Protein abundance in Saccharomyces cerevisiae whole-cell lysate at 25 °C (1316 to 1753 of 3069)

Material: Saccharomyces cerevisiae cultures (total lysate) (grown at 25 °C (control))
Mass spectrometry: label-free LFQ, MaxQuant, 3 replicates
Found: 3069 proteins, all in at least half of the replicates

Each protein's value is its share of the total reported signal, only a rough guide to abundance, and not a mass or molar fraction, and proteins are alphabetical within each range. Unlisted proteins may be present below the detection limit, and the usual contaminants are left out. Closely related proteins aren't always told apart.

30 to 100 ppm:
ABF1; AFG3; AGX1; AIM46; AKR1; ALT2; APL1; ARG5,6; ARP5.
ASM4; AST1; ATG42; ATP3; AVL9; BNA3; BNI5; BOS1; CAT2.
CDC53; CDC73; CKB1; CKB2; COT1; CYT1; DBP10; DBP7; DCP2.
DDI1; DET1; DLD1; DOA1; DSN1; EAP1; ECM1; EFG1; EFR3.
ELP2; EMC2; EMC5; ENT1; ENT5; ERG25; ERJ5; ESC1; FET5.
GAS5; GET2; GLE2; GLO1; GLO2; GLO3; GRX7; GTB1; GTT3.
GUP1; HEM14; HSL7; HXT3; HYR1; ICP55; LCP5; LRP1; LSM6.
MAK16; MCM6; MCM7; MDM38; MET10; MNS1; MPD2; MRPL3; MRPL7.
MRPS35; MYO4; NBA1; NBR9; NUP1; NUP57; NUP82; OLE1; OST3.
PBA1; PBY1; PCT1; PDS5; PEX25; PIK1; PMU1; POL1; POL12.
POL2; POL31; POM152; POS5; PPN1; PRB1; PSP2; PTC3; PTC5.
PTH2; RAD27; RAT1; RFC1; RFS1; RPA14; RPL27B/RPL27A; RPN3; RPO26.
RPS0B; RPS31/RPL40B/RPL40A/…; RQC1; RSM24; RTT10; SAP190; SAS10; SCD6; SEC1.
SEC5; SED5; SFB2; SGD1; SGT1; SHE3; SKI2; SKI3; SLT2.
SMB1; SMI1; SPC2; SRS2; SSL2; STE4; STH1; SUA5; SUB1.
SWI6; TAF14; TAF4; TBF1; TFB1; TFC7; THI80; TIM13; TIM54.
TMA16; TMA64; TPO3; TRA1; TRM10; TYW3; UBC9; UBP12; UBR1.
UBX2; UFD1; ULA1; UME1; URB2; URE2; USO1; UTP25; UTP5.
UTR4; WWM1; YCK2; YCR051W; YER134C; YGL159W; YGL242C; YIR035C; YLR118C.
YLR257W; YLR287C; YMR209C; YNL193W; YNL208W; YPD1; YPL245W; YPP1; YPR148C.
YPT31; YPT6; YUH1; ZEO1; ZNG1.

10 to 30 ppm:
ADH5; AHA1; AKL1; ALD2; ALG11; ANR2; ANT1; AOS1; APL2; ARF2; ARF3; ARG7; ARG8; ARP4; ATG33; ATP11; BDH1; BNA5; BUD22; BUD27; BUG1; CAF16; CAK1; CCC1; CDC11; CDC28; CEX1.
CFD1; CGI121; CIA1; CKI1; CMK2; CNS1; COG3; COG6; COG8; CSL4; CTR1; CYB2; DAP2; DCP1; DGK1; DID2; DIG1; DPH2; DSD1; DSE4; DSL1; DUG2; ECM25; EDC3; EHD3; EMC4; EMP70.
EPS1; ERV1; FAA2; FCF2; FCP1; FCY1; FDC1; FMN1; FOL3; GCD10; GCV3; GGA1; GGC1; GIR2; GNA1; GNP1; GNT1; GPI8; GPT2; GRX6; GYP5; HAT2; HIS5; HPR1; HRB1; HSH155; IGO2.
ILM1; IML2; IMP4; INO80; INP53; IPI1; ISC1; IZH2; KAE1; KEL1; KTR6; LAA1; LIP1; LOS1; LRO1; LSB3; LSM12; LSM3; MAM3; MAS2; MCM4; MCY1; MDE1; MET12; MON2; MRP1; MRP4.
MRPL1; MRPL35; MVP1; MYO3; NAB2; NAF1; NAM7; NAS6; NBP2; NOB1; NOP15; NPC2; NSA1; NUC1; NUP53; NYV1; OCA1; OSH2; OXA1; PAM1; PDC5; PET123; PEX19; PFD1; PHM8; PHO8; PIS1.
PNS1; POP2; PRI1; PRS2; PRS4; PSR1; PTA1; PTI1; PUF3; PYC1; QCR7; RAD51; RBL2; RCL1; RFA3; RFC4; RGD1; RIB1; RLP24; RLP7; RMD9; RNQ1; RPD3; RPF1; RPN10; RPP1; RRP15.
RRP45; RRT14; RSA3; RSC58; RSM26; RTF1; RUP1; SAC3; SAM50; SCH9; SCJ1; SCO1; SCP1; SCW10; SDO1; SEC11; SEH1; SGN1; SGV1; SHE2; SHE4; SIL1; SKP1; SLF1; SNF2; SNX4; SOF1.
SOK2; SOL4; SPT4; SRP102; SSO2; STB3; STT3; SUR2; SWA2; SWI3; TAF8; TAH11; TCD1; TFC1; TIM11; TOS7; TPK2; TRM11; TRP4; TRS120; TRZ1; TSC10; TSC13; UBP2; UBX4; UFE1; URC2.
UTP14; UTP23; VAC14; VAN1; VID30; VMA22; VMS1; VPS29; VPS35; VPS5; VPS53; VRP1; WHI3; YAP1; YBL055C; YBR056W; YBR096W; YBR137W; YBR242W; YBR287W; YCK1; YGK1; YHI9; YHR045W; YIL108W; YJL218W; YLR419W.
YML6; YMR090W; YMR124W; YMR130W; YMR310C; YOR131C; YPR089W; YPR172W; YRB2; YTA7.